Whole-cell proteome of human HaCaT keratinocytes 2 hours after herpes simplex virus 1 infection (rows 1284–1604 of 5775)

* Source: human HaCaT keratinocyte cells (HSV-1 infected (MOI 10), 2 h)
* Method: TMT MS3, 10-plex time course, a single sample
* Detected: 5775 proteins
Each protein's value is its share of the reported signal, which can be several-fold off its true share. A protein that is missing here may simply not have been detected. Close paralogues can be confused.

Symbol,Accession,Protein,Abundance (ppm)
UQCRFS1,P47985,"Cytochrome b-c1 complex subunit Rieske, mitochondrial",210
ILF2,Q12905,Interleukin enhancer-binding factor 2,210
EXOC1,Q9NV70,Exocyst complex component 1,210
SUPV3L1,Q8IYB8,"ATP-dependent RNA helicase SUPV3L1, mitochondrial",210
P4HA2,O15460,Prolyl 4-hydroxylase subunit alpha-2,210
EDF1,O60869,Endothelial differentiation-related factor 1,210
UQCRC1,P31930,"Cytochrome b-c1 complex subunit 1, mitochondrial",210
PHLDB2,Q86SQ0,Pleckstrin homology-like domain family B member 2,210
SF3A2,Q15428,Splicing factor 3A subunit 2,210
TMX1,Q9H3N1,Thioredoxin-related transmembrane protein 1,210
PYCR2,Q96C36,Pyrroline-5-carboxylate reductase 2,210
UTRN,P46939,Utrophin,210
SUN1,O94901,SUN domain-containing protein 1,210
IK,Q13123,Protein Red,210
NLRP2,Q9NX02,"NACHT, LRR and PYD domains-containing protein 2",210
PCM1,Q15154,Pericentriolar material 1 protein,200
MRPS5,P82675,Small ribosomal subunit protein uS5m,200
SEC31A,O94979,Protein transport protein Sec31A,200
SCAF11,Q99590,Protein SCAF11,200
GCLC,P48506,Glutamate--cysteine ligase catalytic subunit,200
SLC12A6,Q9UHW9,Solute carrier family 12 member 6,200
IVD,P26440,"Isovaleryl-CoA dehydrogenase, mitochondrial",200
COA7,Q96BR5,Cytochrome c oxidase assembly factor 7,200
DHRS4,Q9BTZ2,Dehydrogenase/reductase SDR family member 4,200
RPL36,Q9Y3U8,Large ribosomal subunit protein eL36,200
TFG,Q92734,Protein TFG,200
PPA2,Q9H2U2,"Inorganic pyrophosphatase 2, mitochondrial",200
XRCC1,P18887,DNA repair protein XRCC1,200
DCAF13,Q9NV06,DDB1- and CUL4-associated factor 13,200
VAV2,P52735,Guanine nucleotide exchange factor VAV2,200
RPSA,P08865,Small ribosomal subunit protein uS2,200
DHX29,Q7Z478,ATP-dependent RNA helicase DHX29,200
AP1B1,Q10567,AP-1 complex subunit beta-1,200
XRN1,Q8IZH2,5'-3' exoribonuclease 1,200
KLC2,Q9H0B6,Kinesin light chain 2,200
GRHL2,Q6ISB3,Grainyhead-like protein 2 homolog,200
F11R,Q9Y624,Junctional adhesion molecule A,200
ARGLU1,Q9NWB6,Arginine and glutamate-rich protein 1,200
AIFM1,O95831,"Apoptosis-inducing factor 1, mitochondrial",200
ELP1,O95163,Elongator complex protein 1,200
THUMPD1,Q9NXG2,THUMP domain-containing protein 1,200
NVL,O15381,Nuclear valosin-containing protein-like,200
PHIP,Q8WWQ0,PH-interacting protein,200
SNRPA1,P09661,U2 small nuclear ribonucleoprotein A',200
TMF1,P82094,TATA element modulatory factor,200
MTA1,Q13330,Metastasis-associated protein MTA1,200
GPKOW,Q92917,G-patch domain and KOW motifs-containing protein,200
YTHDF3,Q7Z739,YTH domain-containing family protein 3,200
HIP1R,O75146,Huntingtin-interacting protein 1-related protein,200
SRSF2,Q01130,Serine/arginine-rich splicing factor 2,200
CRNKL1,Q9BZJ0,Crooked neck-like protein 1,200
KYAT3,Q6YP21,Kynurenine--oxoglutarate transaminase 3,200
CSTF3,Q12996,Cleavage stimulation factor subunit 3,200
AIP,O00170,AH receptor-interacting protein,200
ERP29,P30040,Endoplasmic reticulum resident protein 29,200
NUP107,P57740,Nuclear pore complex protein Nup107,200
RASAL2,Q9UJF2,Ras GTPase-activating protein nGAP,200
SNRPA,P09012,U1 small nuclear ribonucleoprotein A,200
UTP15,Q8TED0,U3 small nucleolar RNA-associated protein 15 homolog,200
RBMS2,Q15434,"RNA-binding motif, single-stranded-interacting protein 2",200
DLST,P36957,"Dihydrolipoyllysine-residue succinyltransferase component of 2-oxoglutarate dehydrogenase complex, mitochondrial",200
PTBP3,O95758,Polypyrimidine tract-binding protein 3,200
PTPN1,P18031,Tyrosine-protein phosphatase non-receptor type 1,200
SSBP1,Q04837,"Single-stranded DNA-binding protein, mitochondrial",200
MOV10,Q9HCE1,Helicase MOV-10,200
RBMX,P38159,"RNA-binding motif protein, X chromosome",200
ERAP1,Q9NZ08,Endoplasmic reticulum aminopeptidase 1,200
ACOX1,Q15067,Peroxisomal acyl-coenzyme A oxidase 1,200
CFL2,Q9Y281,Cofilin-2,200
PGM3,O95394,Phosphoacetylglucosamine mutase,200
HARS1,P12081,"Histidine--tRNA ligase, cytoplasmic",200
AKR1C3,P42330,Aldo-keto reductase family 1 member C3,200
TSNAX,Q99598,Translin-associated protein X,200
ACTR1B,P42025,Beta-centractin,200
RCN1,Q15293,Reticulocalbin-1,200
ACSL3,O95573,Fatty acid CoA ligase Acsl3,200
PPAN,Q9NQ55,Suppressor of SWI4 1 homolog,200
MCCC1,Q96RQ3,"Methylcrotonoyl-CoA carboxylase subunit alpha, mitochondrial",200
RRP1,P56182,Ribosomal RNA processing protein 1 homolog A,200
CCDC6,Q16204,Coiled-coil domain-containing protein 6,200
UBE2O,Q9C0C9,(E3-independent) E2 ubiquitin-conjugating enzyme,200
CNBP,P62633,CCHC-type zinc finger nucleic acid binding protein,200
VPS26A,O75436,Vacuolar protein sorting-associated protein 26A,200
PDLIM5,Q96HC4,PDZ and LIM domain protein 5,200
AKAP8,O43823,A-kinase anchor protein 8,200
KDM1A,O60341,Lysine-specific histone demethylase 1A,200
RECQL5,O94762,ATP-dependent DNA helicase Q5,200
RALA,P11233,Ras-related protein Ral-A,190
INF2,Q27J81,Inverted formin-2,190
AHCYL2,Q96HN2,Adenosylhomocysteinase 3,190
NPC2,P61916,NPC intracellular cholesterol transporter 2,190
NDUFA10,O95299,"NADH dehydrogenase [ubiquinone] 1 alpha subcomplex subunit 10, mitochondrial",190
MAOA,P21397,Amine oxidase [flavin-containing] A,190
RPS15,P62841,Small ribosomal subunit protein uS19,190
TACC3,Q9Y6A5,Transforming acidic coiled-coil-containing protein 3,190
GNPDA1,P46926,Glucosamine-6-phosphate deaminase 1,190
CORO1B,Q9BR76,Coronin-1B,190
DRAP1,Q14919,Dr1-associated corepressor,190
S100A11,P31949,Protein S100-A11,190
MAP7,Q14244,Ensconsin,190
SF1,Q15637,Splicing factor 1,190
ENO3,P13929,Beta-enolase,190
HLA-A,P04439,"HLA class I histocompatibility antigen, A alpha chain",190
ZNF622,Q969S3,Cytoplasmic 60S subunit biogenesis factor ZNF622,190
TXNDC17,Q9BRA2,Thioredoxin domain-containing protein 17,190
SAMHD1,Q9Y3Z3,Deoxynucleoside triphosphate triphosphohydrolase SAMHD1,190
EIF3M,Q7L2H7,Eukaryotic translation initiation factor 3 subunit M,190
SH2D4A,Q9H788,SH2 domain-containing protein 4A,190
GLO1,Q04760,Lactoylglutathione lyase,190
PURB,Q96QR8,Transcriptional regulator protein Pur-beta,190
GNL3L,Q9NVN8,Guanine nucleotide-binding protein-like 3-like protein,190
PFDN1,O60925,Prefoldin subunit 1,190
SH3BP1,Q9Y3L3,SH3 domain-binding protein 1,190
PPFIA1,Q13136,Liprin-alpha-1,190
MRPL3,P09001,Large ribosomal subunit protein uL3m,190
PBRM1,Q86U86,Protein polybromo-1,190
ESRP1,Q6NXG1,Epithelial splicing regulatory protein 1,190
STAG2,Q8N3U4,Cohesin subunit SA-2,190
UBAP2,Q5T6F2,Ubiquitin-associated protein 2,190
SEC62,Q99442,Translocation protein SEC62,190
OBI1,Q5W0B1,ORC ubiquitin ligase 1,190
ARFGEF1,Q9Y6D6,Brefeldin A-inhibited guanine nucleotide-exchange protein 1,190
CHMP1A,Q9HD42,Charged multivesicular body protein 1a,190
DGKA,P23743,Diacylglycerol kinase alpha,190
ANKFY1,Q9P2R3,Rabankyrin-5,190
STRN3,Q13033,Striatin-3,190
UHRF1,Q96T88,E3 ubiquitin-protein ligase UHRF1,190
EML4,Q9HC35,Echinoderm microtubule-associated protein-like 4,190
NXF1,Q9UBU9,Nuclear RNA export factor 1,190
SUCLG1,P53597,"Succinate--CoA ligase [ADP/GDP-forming] subunit alpha, mitochondrial",190
TUT7,Q5VYS8,Terminal uridylyltransferase 7,190
NMD3,Q96D46,60S ribosomal export protein NMD3,190
CAPN2,P17655,Calpain-2 catalytic subunit,190
PEA15,Q15121,Astrocytic phosphoprotein PEA-15,190
SEPTIN11,Q9NVA2,Septin-11,190
EBNA1BP2,Q99848,Probable rRNA-processing protein EBP2,190
ATP5PB,P24539,"ATP synthase peripheral stalk subunit b, mitochondrial",190
CPT1A,P50416,"Carnitine O-palmitoyltransferase 1, liver isoform",190
TK1,P04183,"Thymidine kinase, cytosolic",190
CSNK1A1,P48729,Casein kinase I isoform alpha,190
FBL,P22087,rRNA 2'-O-methyltransferase fibrillarin,190
ISY1,Q9ULR0,Pre-mRNA-splicing factor ISY1 homolog,190
KNOP1,Q1ED39,Lysine-rich nucleolar protein 1,190
TATDN1,Q6P1N9,Deoxyribonuclease TATDN1,190
CALB2,P22676,Calretinin,190
PDHX,O00330,"Pyruvate dehydrogenase protein X component, mitochondrial",190
NAP1L1,P55209,Nucleosome assembly protein 1-like 1,190
DIP2B,Q9P265,Disco-interacting protein 2 homolog B,190
VAT1,Q99536,Synaptic vesicle membrane protein VAT-1 homolog,190
MCCC2,Q9HCC0,"Methylcrotonoyl-CoA carboxylase beta chain, mitochondrial",190
ZNHIT6,Q9NWK9,Box C/D snoRNA protein 1,190
PLAA,Q9Y263,Phospholipase A-2-activating protein,180
TPD52,P55327,Tumor protein D52,180
KRR1,Q13601,KRR1 small subunit processome component homolog,180
CHLSN,Q9BRJ6,Protein cholesin,180
TUBA4A,P68366,Tubulin alpha-4A chain,180
CHERP,Q8IWX8,Calcium homeostasis endoplasmic reticulum protein,180
PSMB2,P49721,Proteasome subunit beta type-2,180
CD59,P13987,CD59 glycoprotein,180
RALB,P11234,Ras-related protein Ral-B,180
LAS1L,Q9Y4W2,Ribosomal biogenesis protein LAS1L,180
CMSS1,Q9BQ75,Protein CMSS1,180
TMED10,P49755,Transmembrane emp24 domain-containing protein 10,180
CUL4A,Q13619,Cullin-4A,180
TBRG4,Q969Z0,FAST kinase domain-containing protein 4,180
ECI2,O75521,Enoyl-CoA delta isomerase 2,180
PTGFRN,Q9P2B2,Prostaglandin F2 receptor negative regulator,180
WASHC2A,Q641Q2,WASH complex subunit 2A,180
COX5B,P10606,"Cytochrome c oxidase subunit 5B, mitochondrial",180
ATL2,Q8NHH9,Atlastin-2,180
CWF19L2,Q2TBE0,CWF19-like protein 2,180
DSC2,Q02487,Desmocollin-2,180
STRBP,Q96SI9,Spermatid perinuclear RNA-binding protein,180
UTP11,Q9Y3A2,Probable U3 small nucleolar RNA-associated protein 11,180
FAM136A,Q96C01,Protein FAM136A,180
ARHGEF1,Q92888,Rho guanine nucleotide exchange factor 1,180
SNRPB2,P08579,U2 small nuclear ribonucleoprotein B'',180
DCTN2,Q13561,Dynactin subunit 2,180
STK39,Q9UEW8,STE20/SPS1-related proline-alanine-rich protein kinase,180
PPIH,O43447,Peptidyl-prolyl cis-trans isomerase H,180
RABGAP1,Q9Y3P9,Rab GTPase-activating protein 1,180
PTMS,P20962,Parathymosin,180
WIPF2,Q8TF74,WAS/WASL-interacting protein family member 2,180
PGAM5,Q96HS1,"Serine/threonine-protein phosphatase PGAM5, mitochondrial",180
MDN1,Q9NU22,Midasin,180
GATAD2A,Q86YP4,Transcriptional repressor p66-alpha,180
RTKN,Q9BST9,Rhotekin,180
NACA,E9PAV3,"Nascent polypeptide-associated complex subunit alpha, muscle-specific form",180
WDR36,Q8NI36,WD repeat-containing protein 36,180
SH3GLB1,Q9Y371,Endophilin-B1,180
AP2M1,Q96CW1,AP-2 complex subunit mu,180
SEC24C,P53992,Protein transport protein Sec24C,180
KPNA1,P52294,Importin subunit alpha-5,180
ARFGEF2,Q9Y6D5,Brefeldin A-inhibited guanine nucleotide-exchange protein 2,180
LARP7,Q4G0J3,La-related protein 7,180
SDAD1,Q9NVU7,Protein SDA1 homolog,180
CPNE1,Q99829,Copine-1,180
PSMB4,P28070,Proteasome subunit beta type-4,180
TUBGCP2,Q9BSJ2,Gamma-tubulin complex component 2,180
SPRR1A,P35321,Cornifin-A,180
AFG2A,Q8NB90,ATPase family gene 2 protein homolog A,180
MIX23,Q4VC31,Protein MIX23,180
ARHGEF7,Q14155,Rho guanine nucleotide exchange factor 7,180
CELF1,Q92879,CUGBP Elav-like family member 1,180
PTPA,Q15257,Serine/threonine-protein phosphatase 2A activator,180
BAIAP2L1,Q9UHR4,BAR/IMD domain-containing adapter protein 2-like 1,180
SMNDC1,O75940,Survival of motor neuron-related-splicing factor 30,180
ADAM9,Q13443,Disintegrin and metalloproteinase domain-containing protein 9,180
CDKN2AIP,Q9NXV6,CDKN2A-interacting protein,180
BAG5,Q9UL15,BAG family molecular chaperone regulator 5,180
ZPR1,O75312,Zinc finger protein ZPR1,180
NUP88,Q99567,Nuclear pore complex protein Nup88,180
ABCD3,P28288,ATP-binding cassette sub-family D member 3,180
NAA10,P41227,N-alpha-acetyltransferase 10,180
SRSF9,Q13242,Serine/arginine-rich splicing factor 9,180
PPP4R3A,Q6IN85,Serine/threonine-protein phosphatase 4 regulatory subunit 3A,180
FTO,Q9C0B1,Alpha-ketoglutarate-dependent dioxygenase FTO,180
CLINT1,Q14677,Clathrin interactor 1,180
XPO7,Q9UIA9,Exportin-7,180
CDK11B,P21127,Cyclin-dependent kinase 11B,180
THYN1,Q9P016,Thymocyte nuclear protein 1,180
PSMD9,O00233,26S proteasome non-ATPase regulatory subunit 9,180
ANXA11,P50995,Annexin A11,180
RAB5C,P51148,Ras-related protein Rab-5C,180
EIF2AK2,P19525,"Interferon-induced, double-stranded RNA-activated protein kinase",180
TRUB1,Q8WWH5,Pseudouridylate synthase TRUB1,180
GMDS,O60547,"GDP-mannose 4,6 dehydratase",180
SPECC1L,Q69YQ0,Cytospin-A,180
EDC3,Q96F86,Enhancer of mRNA-decapping protein 3,180
HPRT1,P00492,Hypoxanthine-guanine phosphoribosyltransferase,170
ACTL6A,O96019,Actin-like protein 6A,170
SRSF11,Q05519,Serine/arginine-rich splicing factor 11,170
JUNB,P17275,Transcription factor JunB,170
HMBS,P08397,Porphobilinogen deaminase,170
UCHL3,P15374,Ubiquitin carboxyl-terminal hydrolase isozyme L3,170
RFC5,P40937,Replication factor C subunit 5,170
EIF1AX,P47813,"Eukaryotic translation initiation factor 1A, X-chromosomal",170
SNAP23,O00161,Synaptosomal-associated protein 23,170
HSPA14,Q0VDF9,Heat shock 70 kDa protein 14,170
MARK2,Q7KZI7,Serine/threonine-protein kinase MARK2,170
FKBP8,Q14318,Peptidyl-prolyl cis-trans isomerase FKBP8,170
DPP9,Q86TI2,Dipeptidyl peptidase 9,170
ILK,Q13418,Scaffold protein ILK,170
PFDN2,Q9UHV9,Prefoldin subunit 2,170
MAP2K1,Q02750,Dual specificity mitogen-activated protein kinase kinase 1,170
TRIP13,Q15645,Pachytene checkpoint protein 2 homolog,170
MRPL47,Q9HD33,Large ribosomal subunit protein uL29m,170
CHD3,Q12873,Chromodomain-helicase-DNA-binding protein 3,170
HINT1,P49773,Adenosine 5'-monophosphoramidase HINT1,170
PFKM,P08237,"ATP-dependent 6-phosphofructokinase, muscle type",170
NCBP1,Q09161,Nuclear cap-binding protein subunit 1,170
AHCYL1,O43865,S-adenosylhomocysteine hydrolase-like protein 1,170
RAB1A,P62820,Ras-related protein Rab-1A,170
KDSR,Q06136,3-ketodihydrosphingosine reductase,170
SMARCD2,Q92925,SWI/SNF-related matrix-associated actin-dependent regulator of chromatin subfamily D member 2,170
MPHOSPH10,O00566,U3 small nucleolar ribonucleoprotein protein MPP10,170
ILKAP,Q9H0C8,Integrin-linked kinase-associated serine/threonine phosphatase 2C,170
SPINT1,O43278,Kunitz-type protease inhibitor 1,170
PSMB1,P20618,Proteasome subunit beta type-1,170
KIF20B,Q96Q89,Kinesin-like protein KIF20B,170
VPS29,Q9UBQ0,Vacuolar protein sorting-associated protein 29,170
POLD2,P49005,DNA polymerase delta subunit 2,170
SDF4,Q9BRK5,45 kDa calcium-binding protein,170
RAB18,Q9NP72,Ras-related protein Rab-18,170
PSME3,P61289,Proteasome activator complex subunit 3,170
RMDN3,Q96TC7,Regulator of microtubule dynamics protein 3,170
FLOT1,O75955,Flotillin-1,170
CHD2,O14647,Chromodomain-helicase-DNA-binding protein 2,170
PALM2AKAP2,Q9Y2D5,PALM2-AKAP2 fusion protein,170
BCR,P11274,Breakpoint cluster region protein,170
CLPB,Q9H078,Mitochondrial disaggregase,170
RTCA,O00442,RNA 3'-terminal phosphate cyclase,170
SGPL1,O95470,Sphingosine-1-phosphate lyase 1,170
NPTN,Q9Y639,Neuroplastin,170
AGL,P35573,Glycogen debranching enzyme,170
ALYREF,Q86V81,THO complex subunit 4,170
PDAP1,Q13442,28 kDa heat- and acid-stable phosphoprotein,170
SMU1,Q2TAY7,WD40 repeat-containing protein SMU1,170
TBCB,Q99426,Tubulin-folding cofactor B,170
ME2,P23368,"NAD-dependent malic enzyme, mitochondrial",170
NAPA,P54920,Alpha-soluble NSF attachment protein,170
PARP9,Q8IXQ6,Protein mono-ADP-ribosyltransferase PARP9,170
TST,Q16762,Thiosulfate sulfurtransferase,170
BROX,Q5VW32,BRO1 domain-containing protein BROX,170
TAOK3,Q9H2K8,Serine/threonine-protein kinase TAO3,170
IPO9,Q96P70,Importin-9,170
PRIM2,P49643,DNA primase large subunit,170
CSK,P41240,Tyrosine-protein kinase CSK,170
MMP14,P50281,Matrix metalloproteinase-14,170
EIF4H,Q15056,Eukaryotic translation initiation factor 4H,170
COPS3,Q9UNS2,COP9 signalosome complex subunit 3,170
IMUP,Q9GZP8,Immortalization up-regulated protein,170
CRIP2,P52943,Cysteine-rich protein 2,170
OSBPL3,Q9H4L5,Oxysterol-binding protein-related protein 3,170
P3H2,Q8IVL5,Prolyl 3-hydroxylase 2,170
GTF2E2,P29084,Transcription initiation factor IIE subunit beta,170
LIMS1,P48059,LIM and senescent cell antigen-like-containing domain protein 1,170
ESD,P10768,S-formylglutathione hydrolase,170
DDX6,P26196,Probable ATP-dependent RNA helicase DDX6,170
OTUB1,Q96FW1,Ubiquitin thioesterase OTUB1,170
SNX2,O60749,Sorting nexin-2,170
STIM1,Q13586,Stromal interaction molecule 1,170
THOC5,Q13769,THO complex subunit 5,170
UBE3A,Q05086,Ubiquitin-protein ligase E3A,170
CEP43,O95684,Centrosomal protein 43,170
ARPC5,O15511,Actin-related protein 2/3 complex subunit 5,170
WASF2,Q9Y6W5,Actin-binding protein WASF2,170
YTHDC1,Q96MU7,YTH domain-containing protein 1,170
WAPL,Q7Z5K2,Wings apart-like protein homolog,170
SNRPGP15,A8MWD9,Putative small nuclear ribonucleoprotein G-like protein 15,170
CDC42BPB,Q9Y5S2,Serine/threonine-protein kinase MRCK beta,170
PSIP1,O75475,PC4 and SFRS1-interacting protein,170
ZCCHC8,Q6NZY4,Zinc finger CCHC domain-containing protein 8,170
PSMD10,O75832,26S proteasome non-ATPase regulatory subunit 10,170
EIF4E,P06730,Eukaryotic translation initiation factor 4E,170
CPSF2,Q9P2I0,Cleavage and polyadenylation specificity factor subunit 2,170
ATP6V1C1,P21283,V-type proton ATPase subunit C 1,170
DOCK9,Q9BZ29,Dedicator of cytokinesis protein 9,170
TERF2IP,Q9NYB0,Telomeric repeat-binding factor 2-interacting protein 1,170
TRIP10,Q15642,Cdc42-interacting protein 4,160
ARID1A,O14497,AT-rich interactive domain-containing protein 1A,160